# Sus scrofa SUMO1, Small ubiquitin-related modifier 1 [A7WLH8]

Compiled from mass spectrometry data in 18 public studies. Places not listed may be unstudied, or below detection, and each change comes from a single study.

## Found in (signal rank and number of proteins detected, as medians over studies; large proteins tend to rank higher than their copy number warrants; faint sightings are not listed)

* heart left ventricle: no. 470 of 3500 (1 study)
* pancreatic ductal organoids: no. 1100 of 8300 (1 study)
* pancreas: no. 1600 of 6500 (2 studies, 1400 to 1700)
* muscle satellite cells: no. 1100 of 2700 (1 study)
* WSL cells: no. 1300 of 3300 (2 studies, 810 to 1800)
* fermented sausage (Sus scrofa with Lactococcus lactis): no. 1000 of 1900 (1 study)
* lung: no. 1500 of 4200 (2 studies)
* cerebral cortex: no. 1800 of 4600 (1 study)
* airway leukocytes: no. 1500 of 2400 (1 study)
* IPEC-J2 cells (Sus scrofa with Salmonella enterica): no. 1400 of 2100 (1 study)
* left ventricle: no. 2300 of 5000 (1 study)
* stomach pylorus: no. 1800 of 3000 (1 study)
* longissimus dorsi muscle: no. 2400 of 5100 (1 study)
* lung lower lobe: no. 2000 of 3200 (1 study)
* right atrium: no. 2700 of 5200 (1 study)
* granulosa cells: no. 2700 of 4300 (1 study)
* right ventricle: no. 3000 of 5000 (1 study)
* left atrium: no. 3100 of 5200 (1 study)
* caudate nucleus: no. 3200 of 5100 (1 study)
* endometrium: no. 3300 of 5100 (1 study)

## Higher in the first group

* 6 months vs 0 months old, large-body Lijiang pigs [longissimus dorsi muscle of large-body Lijiang pigs]: 2.3x (n=3)
* 6 months vs 0 months old, small-body Lijiang pigs [longissimus dorsi muscle of small-body Lijiang pigs]: 2x (n=3)